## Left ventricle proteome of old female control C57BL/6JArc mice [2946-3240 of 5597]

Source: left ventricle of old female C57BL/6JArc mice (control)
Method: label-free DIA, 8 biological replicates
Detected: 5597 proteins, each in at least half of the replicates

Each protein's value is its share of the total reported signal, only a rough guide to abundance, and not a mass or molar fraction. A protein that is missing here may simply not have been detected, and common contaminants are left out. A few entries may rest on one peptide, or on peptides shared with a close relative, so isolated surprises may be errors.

Uncharacterized protein C1orf198 homolog (Q8C3W1) | 12 ppm
Ras and Rab interactor 3 (Rin3) [P59729] | 12 ppm
ER membrane protein complex subunit 10 (Emc10) [Q3TAS6] | 12 ppm
Mitochondrial import inner membrane translocase subunit Tim10 B (Timm10b) [Q9WV96] | 12 ppm
H-2 class I histocompatibility antigen, K-B alpha chain (H2-K1) [P01901] | 12 ppm
Alanine aminotransferase 2 (Gpt2) [Q8BGT5] | 12 ppm
Angiotensinogen (Agt) [P11859] | 12 ppm
HCLS1-binding protein 3 (Hs1bp3) [Q3TC93] | 12 ppm
Nesprin-3 (Syne3) [Q4FZC9] | 12 ppm
U6 snRNA-associated Sm-like protein LSm6 (Lsm6) [P62313] | 12 ppm
Phospholipase A and acyltransferase 3 (Plaat3) [Q8R3U1] | 12 ppm
Anion exchange protein 3 (Slc4a3) [P16283] | 12 ppm
Alanyl-tRNA editing protein Aarsd1 (Aarsd1) [Q3THG9] | 12 ppm
Prefoldin subunit 5 (Pfdn5) [Q9WU28] | 12 ppm
RNA-binding protein 3 (Rbm3) [O89086] | 12 ppm
Aquaporin-7 (Aqp7) [O54794] | 12 ppm
Non-homologous end joining factor IFFO1 (Iffo1) [Q8BXL9] | 12 ppm
Putative deoxyribonuclease TATDN3 (Tatdn3) [Q3U1C6] | 12 ppm
ER membrane protein complex subunit 8 (Emc8) [O70378] | 12 ppm
THUMP domain-containing protein 1 (Thumpd1) [Q99J36] | 12 ppm
IST1 homolog (Ist1) [Q9CX00] | 12 ppm
Selenide, water dikinase 1 (Sephs1) [Q8BH69] | 12 ppm
Small nuclear ribonucleoprotein Sm D1 (Snrpd1) [P62315] | 12 ppm
Kinesin light chain 1 (Klc1) [O88447] | 12 ppm
Putative RNA-binding protein Luc7-like 2 (Luc7l2) [Q7TNC4] | 12 ppm
Cytochrome b-c1 complex subunit 10 (Uqcr11) [Q9CPX8] | 12 ppm
Beta-hexosaminidase subunit alpha (Hexa) [P29416] | 12 ppm
Protein DDI1 homolog 2 (Ddi2) [A2ADY9] | 12 ppm
Chromobox protein homolog 1 (Cbx1) [P83917] | 12 ppm
Spermatogenesis-defective protein 39 homolog (Vipas39) [Q8BGQ1] | 12 ppm
Protein phosphatase 1G (Ppm1g) [Q61074] | 12 ppm
Large ribosomal subunit protein uL30m (Mrpl30) [Q9D7N6] | 12 ppm
N-alpha-acetyltransferase 25, NatB auxiliary subunit (Naa25) [Q8BWZ3] | 12 ppm
AP-3 complex subunit delta-1 (Ap3d1) [O54774] | 12 ppm
Tectonin beta-propeller repeat-containing protein 1 (Tecpr1) [Q80VP0] | 12 ppm
NEDD8-conjugating enzyme UBE2F (Ube2f) [Q9CY34] | 12 ppm
E3 UFM1-protein ligase 1 (Ufl1) [Q8CCJ3] | 12 ppm
Endonuclease domain-containing 1 protein (Endod1) [Q8C522] | 12 ppm
Trimeric intracellular cation channel type B (Tmem38b) [Q9DAV9] | 12 ppm
Small ubiquitin-related modifier 1 (Sumo1) [P63166] | 12 ppm
Transmembrane protein 135 (Tmem135) [Q9CYV5] | 12 ppm
PITH domain-containing protein 1 (Pithd1) [Q8BWR2] | 12 ppm
2',5'-phosphodiesterase 12 (Pde12) [Q3TIU4] | 12 ppm
Tumor necrosis factor alpha-induced protein 8 (Tnfaip8) [Q921Z5] | 12 ppm
Trafficking protein particle complex subunit 2-like protein (Trappc2l) [Q9JME7] | 12 ppm
Ubiquitin-like domain-containing CTD phosphatase 1 (Ublcp1) [Q8BGR9] | 12 ppm
Spartin (Spart) [Q8R1X6] | 12 ppm
Ig lambda-1 chain V region (P01723) | 12 ppm
Syntaxin-6 (Stx6) [Q9JKK1] | 12 ppm
SRSF protein kinase 2 (Srpk2) [O54781] | 12 ppm
DDB1- and CUL4-associated factor 8 (Dcaf8) [Q8N7N5] | 12 ppm
Prostacyclin synthase (Ptgis) [O35074] | 12 ppm
Cytoplasmic FMR1-interacting protein 1 (Cyfip1) [Q7TMB8] | 12 ppm
Unconventional myosin-Ib (Myo1b) [P46735] | 12 ppm
Dimethyladenosine transferase 1, mitochondrial (Tfb1m) [Q8JZM0] | 12 ppm
Transmembrane protein 168 (Tmem168) [Q91VX9] | 12 ppm
H-2 class I histocompatibility antigen, Q10 alpha chain (H2-Q10) [P01898] | 12 ppm
Endophilin-A2 (Sh3gl1) [Q62419] | 12 ppm
Beta-hexosaminidase subunit beta (Hexb) [P20060] | 12 ppm
Solute carrier family 12 member 2 (Slc12a2) [P55012] | 12 ppm
DENN domain-containing protein 4C (Dennd4c) [A6H8H2] | 12 ppm
UPF0235 protein C15orf40 homolog (Q9CRC3) | 12 ppm
Adaptin ear-binding coat-associated protein 1 (Necap1) [Q9CR95] | 12 ppm
Probable proline--tRNA ligase, mitochondrial (Pars2) [Q8CFI5] | 12 ppm
Hyccin (Hycc1) [Q6P9N1] | 12 ppm
Apolipoprotein M (Apom) [Q9Z1R3] | 12 ppm
Prolow-density lipoprotein receptor-related protein 1 (Lrp1) [Q91ZX7] | 12 ppm
5-aminolevulinate synthase, non-specific, mitochondrial (Alas1) [Q8VC19] | 12 ppm
Sperm-associated antigen 7 (Spag7) [Q7TNE3] | 12 ppm
Nucleolar protein 58 (Nop58) [Q6DFW4] | 12 ppm
Major prion protein (Prnp) [P04925] | 12 ppm
PAT complex subunit CCDC47 (Ccdc47) [Q9D024] | 12 ppm
Hemoglobin subunit epsilon-Y2 (Hbb-y) [P02104] | 12 ppm
Methionine aminopeptidase 1 (Metap1) [Q8BP48] | 12 ppm
Secretory carrier-associated membrane protein 4 (Scamp4) [Q9JKV5] | 12 ppm
Protein ELYS (Ahctf1) [Q8CJF7] | 12 ppm
Mitochondrial ornithine transporter 1 (Slc25a15) [Q9WVD5] | 12 ppm
Sec1 family domain-containing protein 1 (Scfd1) [Q8BRF7] | 12 ppm
Phosphatidylinositol transfer protein beta isoform (Pitpnb) [P53811] | 12 ppm
Peroxisomal acyl-coenzyme A oxidase 3 (Acox3) [Q9EPL9] | 12 ppm
Vesicle-associated membrane protein 8 (Vamp8) [O70404] | 12 ppm
Constitutive coactivator of PPAR-gamma-like protein 2 (Fam120c) [Q8C3F2] | 12 ppm
Neuropilin-1 (Nrp1) [P97333] | 12 ppm
Junctional adhesion molecule A (F11r) [O88792] | 12 ppm
c-Myc-binding protein (Mycbp) [Q9EQS3] | 12 ppm
Trafficking protein particle complex subunit 6B (Trappc6b) [Q9D289] | 12 ppm
HIG1 domain family member 1A, mitochondrial (Higd1a) [Q9JLR9] | 12 ppm
Zinc phosphodiesterase ELAC protein 2 (Elac2) [Q80Y81] | 12 ppm
Thioredoxin reductase-like selenoprotein T (Selenot) [P62342] | 12 ppm
Lysophosphatidylserine lipase ABHD12 (Abhd12) [Q99LR1] | 12 ppm
cAMP-regulated phosphoprotein 19 (Arpp19) [P56212] | 12 ppm
UBX domain-containing protein 6 (Ubxn6) [Q99PL6] | 12 ppm
Tubulin alpha-3 chain (Tuba3a) [P05214] | 12 ppm
CD63 antigen (Cd63) [P41731] | 12 ppm
Acireductone dioxygenase (Adi1) [Q99JT9] | 12 ppm
Ig lambda-1 chain C region (P01843) | 12 ppm
Endoplasmic reticulum transmembrane helix translocase (Atp13a1) [Q9EPE9] | 12 ppm
Lymphocyte-specific protein 1 (Lsp1) [P19973] | 12 ppm
Junctophilin-1 (Jph1) [Q9ET80] | 12 ppm
von Willebrand factor (Vwf) [Q8CIZ8] | 12 ppm
Sorting nexin-6 (Snx6) [Q6P8X1] | 12 ppm
Trafficking protein particle complex subunit 1 (Trappc1) [Q5NCF2] | 11 ppm
Disintegrin and metalloproteinase domain-containing protein 10 (Adam10) [O35598] | 11 ppm
Chaperone Ric-8B (Ric8b) [Q80XE1] | 11 ppm
Lambda-crystallin homolog (Cryl1) [Q99KP3] | 11 ppm
Ribosomal protein S6 kinase beta-1 (Rps6kb1) [Q8BSK8] | 11 ppm
Translation initiation factor eIF2B subunit delta (Eif2b4) [Q61749] | 11 ppm
Tetraspanin-31 (Tspan31) [Q9CQ88] | 11 ppm
Extracellular matrix protein 1 (Ecm1) [Q61508] | 11 ppm
MAPK regulated corepressor interacting protein 2 (Mcrip2) [Q9CQB2] | 11 ppm
TSC22 domain family protein 4 (Tsc22d4) [Q9EQN3] | 11 ppm
Methylosome subunit pICln (Clns1a) [Q61189] | 11 ppm
Nurim (Nrm) [Q8VC65] | 11 ppm
Large ribosomal subunit protein mL63 (Mrpl57) [Q9CQF8] | 11 ppm
Hippocalcin-like protein 1 (Hpcal1) [P62748] | 11 ppm
Ubiquinol-cytochrome c reductase complex assembly factor 4 (Uqcc4) [Q6RUT7] | 11 ppm
Phospholipid-transporting ATPase IA (Atp8a1) [P70704] | 11 ppm
Guanine nucleotide-binding protein subunit alpha-13 (Gna13) [P27601] | 11 ppm
Ras-related protein Rab-22A (Rab22a) [P35285] | 11 ppm
Guanylate-binding protein 6 (Gbp6) [A0A0G2JDV3] | 11 ppm
Chaperone Ric-8A (Ric8a) [Q3TIR3] | 11 ppm
ADP-ribose pyrophosphatase, mitochondrial (Nudt9) [Q8BVU5] | 11 ppm
Metastasis-associated protein MTA2 (Mta2) [Q9R190] | 11 ppm
V-type proton ATPase subunit C 1 (Atp6v1c1) [Q9Z1G3] | 11 ppm
Aldehyde dehydrogenase family 16 member A1 (Aldh16a1) [Q571I9] | 11 ppm
H/ACA ribonucleoprotein complex subunit 1 (Gar1) [Q9CY66] | 11 ppm
GDP-fucose protein O-fucosyltransferase 2 (Pofut2) [Q8VHI3] | 11 ppm
DDB1- and CUL4-associated factor 11 (Dcaf11) [Q91VU6] | 11 ppm
Intermembrane lipid transfer protein VPS13A (Vps13a) [Q5H8C4] | 11 ppm
Rab-3A-interacting protein (Rab3ip) [Q68EF0] | 11 ppm
CDP-diacylglycerol--glycerol-3-phosphate 3-phosphatidyltransferase, mitochondrial (Pgs1) [Q8BHF7] | 11 ppm
Hydroxymethylglutaryl-CoA synthase, mitochondrial (Hmgcs2) [P54869] | 11 ppm
Polyadenylate-binding protein 2 (Pabpn1) [Q8CCS6] | 11 ppm
Cysteine sulfinic acid decarboxylase (Csad) [Q9DBE0] | 11 ppm
Amino acid transporter heavy chain SLC3A2 (Slc3a2) [P10852] | 11 ppm
Glutamyl aminopeptidase (Enpep) [P16406] | 11 ppm
Signal recognition particle subunit SRP68 (Srp68) [Q8BMA6] | 11 ppm
5-taurinomethyluridine-[tRNA] synthase subunit MTO1, mitochondrial (Mto1) [Q923Z3] | 11 ppm
Interleukin enhancer-binding factor 2 (Ilf2) [Q9CXY6] | 11 ppm
LEM domain-containing protein 2 (Lemd2) [Q6DVA0] | 11 ppm
Cdc42 effector protein 4 (Cdc42ep4) [Q9JM96] | 11 ppm
Tyrosine-protein kinase Yes (Yes1) [Q04736] | 11 ppm
Carboxypeptidase N catalytic chain (Cpn1) [Q9JJN5] | 11 ppm
Tryptophan--tRNA ligase, mitochondrial (Wars2) [Q9CYK1] | 11 ppm
Guanine nucleotide exchange factor MSS4 (Rabif) [Q91X96] | 11 ppm
Ubiquitin-like protein 5 (Ubl5) [Q9EPV8] | 11 ppm
Prefoldin subunit 3 (Vbp1) [P61759] | 11 ppm
RAC-alpha serine/threonine-protein kinase (Akt1) [P31750] | 11 ppm
Cleavage and polyadenylation specificity factor subunit 6 (Cpsf6) [Q6NVF9] | 11 ppm
Guanine nucleotide-binding protein G(I)/G(S)/G(T) subunit beta-3 (Gnb3) [Q61011] | 11 ppm
Reticulocalbin-2 (Rcn2) [Q8BP92] | 11 ppm
Trafficking protein particle complex subunit 4 (Trappc4) [Q9ES56] | 11 ppm
Ubiquitin carboxyl-terminal hydrolase 47 (Usp47) [Q8BY87] | 11 ppm
Solute carrier family 15 member 4 (Slc15a4) [Q91W98] | 11 ppm
Ubiquitin carboxyl-terminal hydrolase 24 (Usp24) [B1AY13] | 11 ppm
Vam6/Vps39-like protein (Vps39) [Q8R5L3] | 11 ppm
Exportin-7 (Xpo7) [Q9EPK7] | 11 ppm
KH domain-containing, RNA-binding, signal transduction-associated protein 3 (Khdrbs3) [Q9R226] | 11 ppm
Casein kinase I isoform delta (Csnk1d) [Q9DC28] | 11 ppm
Smoothelin (Smtn) [Q921U8] | 11 ppm
Apoptotic chromatin condensation inducer in the nucleus (Acin1) [Q9JIX8] | 11 ppm
Vacuolar protein sorting-associated protein 45 (Vps45) [P97390] | 11 ppm
Transmembrane protein 230 (Tmem230) [Q8CIB6] | 11 ppm
Putative peptidyl-tRNA hydrolase PTRHD1 (Ptrhd1) [D3Z4S3] | 11 ppm
MOB kinase activator 1A (Mob1a) [Q921Y0] | 11 ppm
Phosducin-like protein 3 (Pdcl3) [Q8BVF2] | 11 ppm
5'-AMP-activated protein kinase subunit beta-1 (Prkab1) [Q9R078] | 11 ppm
Intercellular adhesion molecule 1 (Icam1) [P13597] | 11 ppm
Mitogen-activated protein kinase kinase kinase kinase 4 (Map4k4) [P97820] | 11 ppm
B-cell receptor-associated protein 29 (Bcap29) [Q61334] | 11 ppm
Mitochondrial dynamics protein MID51 (Mief1) [Q8BGV8] | 11 ppm
F-box only protein 6 (Fbxo6) [Q9QZN4] | 11 ppm
8-oxo-dGDP phosphatase NUDT18 (Nudt18) [Q3U2V3] | 11 ppm
F-BAR domain only protein 2 (Fcho2) [Q3UQN2] | 11 ppm
SUN domain-containing protein 1 (Sun1) [Q9D666] | 11 ppm
Beta-galactosidase (Glb1) [P23780] | 11 ppm
Integrin alpha-5 (Itga5) [P11688] | 11 ppm
Prolyl 4-hydroxylase subunit alpha-2 (P4ha2) [Q60716] | 11 ppm
Sodium-coupled neutral amino acid transporter 3 (Slc38a3) [Q9DCP2] | 11 ppm
Interferon-inducible double-stranded RNA-dependent protein kinase activator A (Prkra) [Q9WTX2] | 11 ppm
Vacuolar protein sorting-associated protein 11 homolog (Vps11) [Q91W86] | 11 ppm
Vesicle transport protein USE1 (Use1) [Q9CQ56] | 11 ppm
Liver carboxylesterase 1 (Ces1) [Q8VCC2] | 11 ppm
Dolichyl-phosphate beta-glucosyltransferase (Alg5) [Q9DB25] | 11 ppm
Homer protein homolog 1 (Homer1) [Q9Z2Y3] | 11 ppm
Nuclear receptor-binding protein (Nrbp1) [Q99J45] | 11 ppm
Pikachurin (Egflam) [Q4VBE4] | 11 ppm
DNA topoisomerase 2-beta (Top2b) [Q64511] | 11 ppm
Probable cytosolic iron-sulfur protein assembly protein CIAO1 (Ciao1) [Q99KN2] | 11 ppm
ARF GTPase-activating protein GIT1 (Git1) [Q68FF6] | 11 ppm
Polypyrimidine tract-binding protein 3 (Ptbp3) [Q8BHD7] | 11 ppm
Proenkephalin-A (Penk) [P22005] | 11 ppm
Ras GTPase-activating protein-binding protein 2 (G3bp2) [P97379] | 11 ppm
Phosphatidylinositol 5-phosphate 4-kinase type-2 gamma (Pip4k2c) [Q91XU3] | 11 ppm
StAR-related lipid transfer protein 7, mitochondrial (Stard7) [Q8R1R3] | 11 ppm
Coiled-coil domain-containing protein 93 (Ccdc93) [Q7TQK5] | 11 ppm
Peptidyl-prolyl cis-trans isomerase E (Ppie) [Q9QZH3] | 11 ppm
Protein archease (Zbtb8os) [Q505B7] | 11 ppm
Type 2 phosphatidylinositol 4,5-bisphosphate 4-phosphatase (Pip4p2) [Q9CZX7] | 11 ppm
Keratin, type I cytoskeletal 19 (Krt19) [P19001] | 11 ppm
Derlin-2 (Derl2) [Q8BNI4] | 11 ppm
Ubiquitin-like modifier-activating enzyme 6 (Uba6) [Q8C7R4] | 11 ppm
Immunity-related GTPase family Q protein (Irgq) [Q8VIM9] | 11 ppm
Integrin alpha-V (Itgav) [P43406] | 11 ppm
Trafficking protein particle complex subunit 5 (Trappc5) [Q9CQA1] | 11 ppm
Leukocyte elastase inhibitor A (Serpinb1a) [Q9D154] | 11 ppm
WAS/WASL-interacting protein family member 3 (Wipf3) [P0C7L0] | 11 ppm
Serine/threonine-protein phosphatase 6 regulatory subunit 1 (Ppp6r1) [Q7TSI3] | 11 ppm
Major urinary protein 2 (Mup2) [P11589] | 11 ppm
Mitochondrial adenyl nucleotide antiporter SLC25A24 (Slc25a24) [Q8BMD8] | 11 ppm
Cytohesin-1 (Cyth1) [Q9QX11] | 11 ppm
Diphosphoinositol polyphosphate phosphohydrolase 2 (Nudt4) [Q8R2U6] | 11 ppm
Lysophospholipid acyltransferase 5 (Lpcat3) [Q91V01] | 10 ppm
Amyloid beta precursor protein binding family B member 1 (Apbb1) [Q9QXJ1] | 10 ppm
Ras-related protein Rab-6B (Rab6b) [P61294] | 10 ppm
Rap1 GTPase-activating protein 2 (Rap1gap2) [Q5SVL6] | 10 ppm
Succinate dehydrogenase assembly factor 4, mitochondrial (Sdhaf4) [Q8BTE0] | 10 ppm
N-myc-interactor (Nmi) [O35309] | 10 ppm
ELKS/Rab6-interacting/CAST family member 1 (Erc1) [Q99MI1] | 10 ppm
Solute carrier family 25 member 36 (Slc25a36) [Q922G0] | 10 ppm
Peroxisomal targeting signal 2 receptor (Pex7) [P97865] | 10 ppm
Carbamoyl-phosphate synthase [ammonia], mitochondrial (Cps1) [Q8C196] | 10 ppm
Schlafen family member 5 (Slfn5) [Q8CBA2] | 10 ppm
Golgi to ER traffic protein 4 homolog (Get4) [Q9D1H7] | 10 ppm
Ribose-phosphate pyrophosphokinase 2 (Prps2) [Q9CS42] | 10 ppm
Tether containing UBX domain for GLUT4 (Aspscr1) [Q8VBT9] | 10 ppm
Spliceosome associated factor 3, U4/U6 recycling protein (Sart3) [Q9JLI8] | 10 ppm
Procollagen-lysine,2-oxoglutarate 5-dioxygenase 1 (Plod1) [Q9R0E2] | 10 ppm
Large ribosomal subunit protein bL20m (Mrpl20) [Q9CQL4] | 10 ppm
Amyloid beta precursor like protein 2 (Aplp2) [Q06335] | 10 ppm
Actin-histidine N-methyltransferase (Setd3) [Q91WC0] | 10 ppm
Lysine-specific demethylase 6A (Kdm6a) [O70546] | 10 ppm
Twisted gastrulation protein homolog 1 (Twsg1) [Q9EP52] | 10 ppm
Leucine-rich repeat-containing protein 2 (Lrrc2) [Q8VDB8] | 10 ppm
Ras-related GTP-binding protein C (Rragc) [Q99K70] | 10 ppm
F-box only protein 22 (Fbxo22) [Q78JE5] | 10 ppm
Glutathione S-transferase theta-3 (Gstt3) [Q99L20] | 10 ppm
Nesprin-2 (Syne2) [Q6ZWQ0] | 10 ppm
PDZ domain-containing protein GIPC1 (Gipc1) [Q9Z0G0] | 10 ppm
Rho guanine nucleotide exchange factor 12 (Arhgef12) [Q8R4H2] | 10 ppm
Interferon-induced very large GTPase 1 (Gvin1) [Q80SU7] | 10 ppm
DCN1-like protein 1 (Dcun1d1) [Q9QZ73] | 10 ppm
Phosphoenolpyruvate carboxykinase [GTP], mitochondrial (Pck2) [Q8BH04] | 10 ppm
11-beta-hydroxysteroid dehydrogenase 1 (Hsd11b1) [P50172] | 10 ppm
Nuclear ubiquitous casein and cyclin-dependent kinase substrate 1 (Nucks1) [Q80XU3] | 10 ppm
Methionine aminopeptidase 1D, mitochondrial (Metap1d) [Q9CPW9] | 10 ppm
VPS35 endosomal protein-sorting factor-like (Vps35l) [Q8BWQ6] | 10 ppm
Phosphopantothenoylcysteine decarboxylase (Ppcdc) [Q8BZB2] | 10 ppm
GPI-linked NAD(P)(+)--arginine ADP-ribosyltransferase 1 (Art1) [Q60935] | 10 ppm
Caskin-2 (Caskin2) [Q8VHK1] | 10 ppm
Guanine nucleotide-binding protein G(o) subunit alpha (Gnao1) [P18872] | 10 ppm
Oxidation resistance protein 1 (Oxr1) [Q4KMM3] | 10 ppm
Glutamate--cysteine ligase catalytic subunit (Gclc) [P97494] | 10 ppm
Matrix-remodeling-associated protein 7 (Mxra7) [Q9CZH7] | 10 ppm
Apolipoprotein D (Apod) [P51910] | 10 ppm
Prostaglandin G/H synthase 1 (Ptgs1) [P22437] | 10 ppm
DCC-interacting protein 13-beta (Appl2) [Q8K3G9] | 10 ppm
Fatty acid synthase (Fasn) [P19096] | 10 ppm
Very-long-chain (3R)-3-hydroxyacyl-CoA dehydratase 3 (Hacd3) [Q8K2C9] | 10 ppm
Heat shock 70 kDa protein 12A (Hspa12a) [Q8K0U4] | 10 ppm
Protein scribble homolog (Scrib) [Q80U72] | 10 ppm
Plakophilin-4 (Pkp4) [Q68FH0] | 10 ppm
Replication protein A 32 kDa subunit (Rpa2) [Q62193] | 10 ppm
Alpha-mannosidase 2C1 (Man2c1) [Q91W89] | 10 ppm
Phospholysine phosphohistidine inorganic pyrophosphate phosphatase (Lhpp) [Q9D7I5] | 10 ppm
Signal transducing adapter molecule 1 (Stam) [P70297] | 10 ppm
Ig lambda-2 chain C region (Iglc2) [P01844] | 10 ppm
Sideroflexin-1 (Sfxn1) [Q99JR1] | 10 ppm
Protein PBDC1 (Pbdc1) [Q9D0B6] | 10 ppm
Serine/threonine-protein phosphatase PP1-gamma catalytic subunit (Ppp1cc) [P63087] | 10 ppm
Coiled-coil domain-containing protein 9 (Ccdc9) [Q8VC31] | 10 ppm
Multifunctional methyltransferase subunit TRM112-like protein (Trmt112) [Q9DCG9] | 10 ppm
Nuclear pore complex protein Nup214 (Nup214) [Q80U93] | 10 ppm
Inter-alpha-trypsin inhibitor heavy chain H5 (Itih5) [Q8BJD1] | 10 ppm
[F-actin]-monooxygenase MICAL1 (Mical1) [Q8VDP3] | 10 ppm
AN1-type zinc finger protein 1 (Zfand1) [Q8BFR6] | 10 ppm
Golgin subfamily A member 3 (Golga3) [P55937] | 10 ppm
Glucose-6-phosphate 1-dehydrogenase X (G6pdx) [Q00612] | 10 ppm
Sorting nexin-9 (Snx9) [Q91VH2] | 10 ppm
Tight junction protein 2 (Tjp2) [Q9Z0U1] | 10 ppm
Ubiquinol-cytochrome-c reductase complex assembly factor 3 (Uqcc3) [Q8K2T4] | 10 ppm
Adenylate cyclase type 6 (Adcy6) [Q01341] | 10 ppm
Histone H2B type 2-E (H2bc21) [Q64524] | 10 ppm
Cytochrome c oxidase assembly protein COX19 (Cox19) [Q8K0C8] | 10 ppm
SWI/SNF complex subunit SMARCC2 (Smarcc2) [Q6PDG5] | 10 ppm
Splicing regulator ARVCF (Arvcf) [P98203] | 10 ppm
Signal recognition particle receptor subunit alpha (Srpra) [Q9DBG7] | 10 ppm
Dolichyl-diphosphooligosaccharide--protein glycosyltransferase subunit MAGT1 (Magt1) [Q9CQY5] | 10 ppm
Extracellular superoxide dismutase [Cu-Zn] (Sod3) [O09164] | 9.9 ppm
DnaJ homolog subfamily C member 7 (Dnajc7) [Q9QYI3] | 9.9 ppm
Signal peptidase complex subunit 1 (Spcs1) [Q9D958] | 9.9 ppm
RNA-binding protein 20 (Rbm20) [Q3UQS8] | 9.9 ppm
DNA polymerase subunit gamma-1 (Polg) [P54099] | 9.9 ppm
Thrombospondin-1 (Thbs1) [P35441] | 9.9 ppm
Dematin (Dmtn) [Q9WV69] | 9.9 ppm